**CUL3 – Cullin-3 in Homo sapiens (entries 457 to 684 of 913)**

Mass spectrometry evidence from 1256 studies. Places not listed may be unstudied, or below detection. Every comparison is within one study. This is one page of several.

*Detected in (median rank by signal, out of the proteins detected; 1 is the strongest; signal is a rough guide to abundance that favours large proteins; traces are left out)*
• stratum corneum | rank 1400 of 3500 (1 study)
• hepatic stellate cells | rank 1900 of 6400 (1 study)
• NCI-H292 cells | rank 1100 of 2000 (1 study)
• Kasumi-1 cells | rank 1600 of 4500 (3 studies, 1500 to 2300)
• LX-2 cells | rank 2100 of 7300 (2 studies, 1900 to 2200)
• DLD-1 cells | rank 1500 of 3800 (9 studies, middle half 1200 to 1700)
• Panc-1 cells | rank 1900 of 6200 (6 studies, 880 to 2700)
• right atrium | rank 1800 of 5200 (2 studies, 1400 to 2100)
• pancreatic cancer cells | rank 1900 of 6300 (3 studies, 1900 to 2600)
• pancreatic islets | rank 1700 of 4700 (3 studies, 1300 to 1800)
• ovarian carcinoma | rank 1600 of 4400 (1 study)
• Capan-2 cells | rank 1700 of 4900 (1 study)
• lung | rank 1700 of 4700 (7 studies, 940 to 1900)
• SK-MEL-2 cells | rank 2000 of 6600 (1 study)
• thrombus | rank 1000 of 1800 (2 studies, 670 to 1400)
• Calu-3 cells | rank 2100 of 7400 (2 studies, 1800 to 2400)
• U251 cells | rank 2000 of 6600 (2 studies, 1700 to 2300)
• C1R cells | rank 1200 of 2200 (1 study)
• N/TERT-1 keratinocytes | rank 2000 of 6900 (1 study)
• pluripotent stem cells | rank 1900 of 5600 (1 study)
• AC16 cells (Homo sapiens with Severe acute respiratory syndrome coronavirus 2) | rank 1600 of 4400 (1 study)
• umbilical vein endothelial cells | rank 1900 of 5600 (4 studies, 1100 to 2500)
• MOLT-16 cells | rank 1400 of 3400 (1 study)
• proximal tubular epithelial cells | rank 2000 of 6400 (1 study)
• Caki-1 cells | rank 1400 of 3400 (1 study)
• HEK293A cells | rank 1600 of 4400 (1 study)
• MDA-MB-231 cells | rank 1700 of 4900 (29 studies, middle half 1200 to 2200)
• skin tumor | rank 2000 of 6500 (1 study)
• left atrium | rank 1800 of 5300 (1 study)
• soleus muscle | rank 1700 of 4700 (2 studies, 1100 to 2300)
• NCI-H838 cells | rank 1400 of 3100 (1 study)
• HPAF-II cells | rank 1500 of 3800 (2 studies, 1500 to 1600)
• MCF10A cells | rank 1700 of 4500 (10 studies, middle half 1400 to 2000)
• Expi293F cells | rank 1500 of 3400 (1 study)
• PEER cells | rank 1500 of 3400 (1 study)
• SW48 cells | rank 1500 of 3400 (1 study)
• HPB-ALL cells | rank 1400 of 3200 (1 study)
• urothelial tumor cells | rank 1500 of 3700 (1 study)
• T cells | rank 1600 of 4200 (6 studies, 930 to 1900)
• AC16 cells | rank 2000 of 6500 (2 studies, 1700 to 2400)
• bronchial epithelial cells (Homo sapiens with Severe acute respiratory syndrome coronavirus 2) | rank 1900 of 5400 (1 study)
• type 1 skeletal muscle fibers | rank 1100 of 1900 (1 study)
• intestinal organoid monolayers (Homo sapiens with microbial community) | rank 2000 of 6300 (1 study)
• pancreatic stellate cells | rank 1600 of 4200 (1 study)
• SK-N-BE(2)-C cells | rank 1700 of 4700 (1 study)
• BJ-5ta cells | rank 2000 of 6400 (1 study)
• PC-3 cells | rank 1900 of 5800 (10 studies, middle half 1800 to 2100)
• amygdala | rank 1100 of 1700 (1 study)
• colorectal tumor | rank 1800 of 5100 (4 studies, 1400 to 3000)
• hematopoietic stem cells | rank 1500 of 3500 (1 study)
• Caco-2 cells (Homo sapiens with Severe acute respiratory syndrome coronavirus 2) | rank 1800 of 5100 (4 studies, 1700 to 2900)
• CCRF-CEM cells | rank 1500 of 3600 (1 study)
• BT-20 cells | rank 2000 of 6000 (2 studies, 1800 to 2200)
• temporal artery | rank 1700 of 4200 (1 study)
• HT-1080 cells | rank 1800 of 5000 (5 studies, 950 to 3100)
• colon organoids | rank 1900 of 5400 (2 studies, 1100 to 2600)
• skin | rank 1500 of 3400 (9 studies, middle half 950 to 1600)
• LM3 cells | rank 1900 of 5300 (1 study)
• CD3+ T cells | rank 1400 of 3100 (1 study)
• THP-1 cells | rank 1800 of 5000 (16 studies, middle half 1400 to 2100)
• SiHa cells (Homo sapiens with Human papillomavirus type 16) | rank 1600 of 3900 (1 study)
• colon cancer cells | rank 2000 of 6100 (1 study)
• trophoblast stem cells | rank 1900 of 5200 (2 studies, 1500 to 2200)
• olfactory neuroepithelial cells | rank 1400 of 2900 (1 study)
• HK-2 cells (Homo sapiens with Severe acute respiratory syndrome coronavirus 2) | rank 1700 of 4300 (1 study)
• medulla oblongata | rank 1400 of 2900 (1 study)
• AMO-1 cells | rank 1600 of 3900 (2 studies, 1500 to 1700)
• fibroblasts | rank 2000 of 5700 (6 studies, 600 to 2800)
• skin fibroblasts | rank 1700 of 4100 (7 studies, 810 to 2500)
• prostate | rank 1800 of 4700 (2 studies, 1300 to 2200)
• placental villi | rank 1500 of 3200 (1 study)
• skin-derived mast cells | rank 1700 of 4100 (1 study)
• substantia nigra | rank 1900 of 5000 (2 studies, 1600 to 2100)
• drain fluid | rank 1000 of 1500 (1 study)
• HSB-2 cells | rank 1500 of 3300 (1 study)
• MNT-1 cells | rank 2000 of 5800 (2 studies, 1600 to 2400)
• RH36 cells | rank 1700 of 4300 (1 study)
• HL-60 cells | rank 2000 of 5500 (4 studies, 790 to 2200)
• OVCAR-3 cells | rank 2400 of 8700 (2 studies, 1800 to 3100)
• dermal fibroblasts | rank 2000 of 5700 (8 studies, middle half 1700 to 2300)
• surgical drain fluid | rank 1100 of 1700 (1 study)
• HFF-1 cells | rank 1800 of 4700 (4 studies, 1300 to 2100)
• dermal lymphatic endothelial cells | rank 1800 of 4600 (1 study)
• aortic smooth muscle cells | rank 1900 of 5300 (1 study)
• H1688 cells | rank 1200 of 2200 (1 study)
• HFF-1 cells (Homo sapiens with Human betaherpesvirus 5) | rank 1900 of 5100 (1 study)
• meibomian gland carcinoma cells | rank 1600 of 3800 (1 study)
• peripheral blood AML blasts | rank 2000 of 5500 (1 study)
• myoblasts (Homo sapiens with Zika virus) | rank 1500 of 3300 (1 study)
• liver | rank 1800 of 4700 (19 studies, middle half 1500 to 2700)
• PL-21 cells | rank 2000 of 5700 (1 study)
• KM12SM cells | rank 2200 of 6700 (1 study)
• sputum | rank 1100 of 1800 (1 study)
• kidney organoids | rank 1700 of 3800 (2 studies, 1500 to 1800)
• liver sinusoidal endothelial cells | rank 2200 of 6800 (1 study)
• OPM-2 cells | rank 2400 of 8100 (1 study)
• epidermis of skin equivalent | rank 1600 of 3700 (1 study)
• OVSAHO cells | rank 1900 of 5000 (1 study)
• IMR-32 cells | rank 1500 of 3200 (1 study)
• lung adenocarcinoma cells | rank 2300 of 7100 (2 studies, 2000 to 2500)
• cerebellar cortex | rank 1000 of 1500 (1 study)
• LOUCY cells | rank 1600 of 3600 (1 study)
• choroid plexus organoids | rank 2100 of 6300 (1 study)
• THP-1 macrophages | rank 1900 of 4800 (8 studies, middle half 1600 to 2500)
• iPSC-derived macrophages | rank 2300 of 7200 (2 studies, 1900 to 2700)
• thyroid gland | rank 1700 of 4100 (2 studies, 1200 to 2300)
• DU145 cells | rank 2100 of 6200 (2 studies, 1600 to 2600)
• AML cells | rank 2100 of 5800 (4 studies, 290 to 2600)
• JeKo-1 cells | rank 2000 of 5500 (1 study)
• breast cell lines | rank 1300 of 2300 (1 study)
• BeWo b30 cells | rank 1700 of 4000 (1 study)
• naive pluripotent stem cells | rank 1800 of 4300 (1 study)
• granulosa cells | rank 1700 of 4000 (4 studies, 1600 to 2000)
• tonsil | rank 1900 of 5000 (1 study)
• HSMM-C3 cells | rank 1800 of 4100 (1 study)
• iPSC-derived podocytes | rank 1600 of 3400 (1 study)
• AGS cells | rank 2000 of 5300 (3 studies, 1900 to 2800)
• iPSC-derived endothelial cells | rank 2200 of 6700 (1 study)
• occipital artery | rank 1800 of 4200 (1 study)
• olfactory mucosa | rank 1600 of 3300 (1 study)
• cholangiocytes | rank 2400 of 7500 (1 study)
• mitral valve | rank 1500 of 3000 (1 study)
• RPE1 cells | rank 1700 of 3800 (4 studies, 990 to 2800)
• bone marrow stromal stem cells | rank 1700 of 3700 (1 study)
• 143B cells | rank 1900 of 4500 (1 study)
• colon submucosa/wall | rank 1500 of 3000 (1 study)
• RPTEC/TERT1 cells | rank 1600 of 3300 (2 studies)
• EGI-1 cells | rank 2100 of 5800 (1 study)
• P12-ICHIKAWA cells | rank 1600 of 3300 (1 study)
• SeAx cells | rank 1600 of 3500 (1 study)
• Mono-Mac-6 cells | rank 2100 of 6000 (1 study)
• cardiac microtissue | rank 1600 of 3300 (1 study)
• diffuse intrinsic pontine glioma cells | rank 1400 of 2600 (1 study)
• uterine fluid | rank 1400 of 2400 (1 study)
• ECRF24 cells | rank 1600 of 3300 (1 study)
• HepG2 cells | rank 2100 of 5800 (21 studies, middle half 1700 to 2500)
• VM-Cub-1 cells | rank 1400 of 2400 (1 study)
• SK-BR-3 cells | rank 2100 of 5700 (2 studies, 740 to 3500)
• teratoma | rank 1700 of 3400 (1 study)
• myocardium | rank 2200 of 6000 (1 study)
• MM6 cells | rank 2200 of 5900 (1 study)
• RPMI-8226 cells | rank 2200 of 6200 (2 studies, 2200 to 2300)
• 2102Ep cells | rank 1600 of 3200 (1 study)
• carotid artery | rank 1300 of 2200 (1 study)
• liver metastasis | rank 2400 of 7000 (1 study)
• HEL cells | rank 2100 of 5500 (1 study)
• RCC4 cells | rank 2300 of 6300 (1 study)
• ES-2 cells | rank 2000 of 4800 (1 study)
• colon mucosa | rank 1800 of 3700 (4 studies, 1400 to 2000)
• ERα-CALUX cells | rank 2000 of 4700 (1 study)
• mural thrombus | rank 1200 of 1700 (1 study)
• parietal cortex | rank 1700 of 3700 (1 study)
• meningioma | rank 1300 of 2100 (1 study)
• jejunal enteroids | rank 2400 of 6700 (1 study)
• skeletal muscle fibers | rank 1400 of 2400 (5 studies, 940 to 1700)
• placental villi (Homo sapiens with Zika virus) | rank 1600 of 3200 (1 study)
• MFM223 and MDA-MB-231 cells | rank 2400 of 6900 (1 study)
• KGN cells | rank 1900 of 4100 (3 studies, 1500 to 2100)
• C3A cells | rank 1700 of 3400 (1 study)
• Tig120 fibroblasts | rank 1700 of 3500 (1 study)
• MOLM-13 cells | rank 2200 of 5800 (3 studies, 1600 to 2300)
• cardiac fibroblasts | rank 1600 of 3200 (2 studies, 1400 to 1900)
• pancreatic β-like cell spheroids | rank 1400 of 2400 (1 study)
• pheochromocytoma cells | rank 1800 of 3600 (1 study)
• hepatic progenitor cells | rank 1700 of 3400 (1 study)
• glomerulus | rank 1500 of 2700 (2 studies, 1000 to 2100)
• peripheral blood leukocytes | rank 1900 of 4100 (1 study)
• air-liquid interface bronchial epithelial cultures (Homo sapiens with Rhinovirus C) | rank 1300 of 1900 (1 study)
• placenta | rank 1400 of 2100 (2 studies, 1000 to 1700)
• Caco-2 cells | rank 2100 of 4900 (6 studies, 660 to 3500)
• umbilical cord blood | rank 1400 of 2200 (1 study)
• amnion | rank 1400 of 2100 (1 study)
• esophageal epithelium | rank 1500 of 2500 (1 study)
• brain microvascular endothelial cells | rank 2100 of 4900 (5 studies, 1600 to 2300)
• bronchoalveolar lavage fluid | rank 2000 of 4600 (1 study)
• brown adipocytes | rank 1700 of 3100 (1 study)
• femoral artery | rank 1800 of 3600 (1 study)
• LP-1 cells | rank 2700 of 8100 (1 study)
• H226 cells | rank 1700 of 3100 (1 study)
• macrophages | rank 1800 of 3600 (2 studies, 1600 to 2000)
• PL45 cells | rank 1500 of 2500 (1 study)
• JHOC-5 cells | rank 2500 of 6900 (2 studies, 2200 to 2800)
• motor cortex | rank 1700 of 3000 (1 study)
• honeycomb cyst airway | rank 1800 of 3500 (1 study)
• iPSC-derived astrocytes | rank 2500 of 6800 (4 studies, 2100 to 3100)
• gingival fibroblasts (Homo sapiens with Human alphaherpesvirus 1) | rank 2200 of 5200 (1 study)
• kidney | rank 1900 of 3900 (5 studies, 1200 to 2000)
• A549 cells (Homo sapiens with Severe acute respiratory syndrome coronavirus 2) | rank 1900 of 4100 (4 studies, 1600 to 2100)
• astrocytes (Homo sapiens with Human immunodeficiency virus 1 with Severe acute respiratory syndrome coronavirus 2) | rank 2300 of 5600 (1 study)
• SK-N-SH cells (Homo sapiens with Severe acute respiratory syndrome coronavirus 2) | rank 2100 of 4600 (1 study)
• pancreatic tumor epithelium | rank 1700 of 3200 (1 study)
• ACH-3P cells | rank 1600 of 2600 (1 study)
• infrarenal aorta | rank 1500 of 2300 (1 study)
• PEO1 cells | rank 2400 of 6300 (1 study)
• KARPAS-45 cells | rank 1800 of 3400 (1 study)
• left ventricle | rank 2200 of 5000 (5 studies, 1500 to 3100)
• thoracic aorta | rank 2600 of 6800 (1 study)
• astrocytes (Homo sapiens with Severe acute respiratory syndrome coronavirus 2) | rank 2300 of 5600 (1 study)
• H1944 cells | rank 1600 of 2700 (1 study)
• NUGC cells | rank 1500 of 2200 (1 study)
• SF188 cells | rank 1700 of 2800 (1 study)
• myospheres | rank 1600 of 2500 (1 study)
• internal thoracic artery endothelial cells | rank 1700 of 3000 (1 study)
• LN-229 cells | rank 1700 of 2900 (1 study)
• CHLA-266 cells | rank 1700 of 2700 (1 study)
• OE19 cells | rank 1800 of 3200 (1 study)
• HFF-1 cells (Homo sapiens with Monkeypox virus) | rank 1800 of 3000 (1 study)
• alveolar type 2 epithelial cells | rank 1600 of 2600 (1 study)
• patient-derived glioblastoma cells | rank 2000 of 4100 (1 study)
• low-density neutrophils | rank 1800 of 3200 (1 study)
• HK-2 cells | rank 2200 of 4600 (2 studies)
• CD8+ T cell clones | rank 1700 of 2800 (1 study)
• CD34+ bone marrow cells | rank 2100 of 4100 (1 study)
• carotid atherosclerotic plaque | rank 2100 of 4400 (1 study)
• trigeminal ganglion | rank 1500 of 2300 (1 study)
• right atrial appendage | rank 2000 of 3900 (1 study)
• colon goblet cells | rank 2700 of 6800 (1 study)
• BT40 cells | rank 2200 of 4600 (1 study)
• CaOV3 cells | rank 2300 of 5000 (1 study)
• NCI-H2030 cells | rank 2500 of 5600 (2 studies, 2000 to 2900)
• IMR-90 cells | rank 2800 of 7500 (1 study)
• HPDE cells | rank 1700 of 2500 (1 study)
• DKFZ-BT66 cells | rank 2500 of 5700 (1 study)
• urinary bladder | rank 2200 of 4600 (1 study)
• C-28/I2 cells | rank 2000 of 3800 (1 study)
• ReN-derived astrocytes | rank 1600 of 2300 (1 study)
• jejunal enterocytes | rank 2600 of 6200 (1 study)
• hepatocyte-like cells | rank 1900 of 3300 (1 study)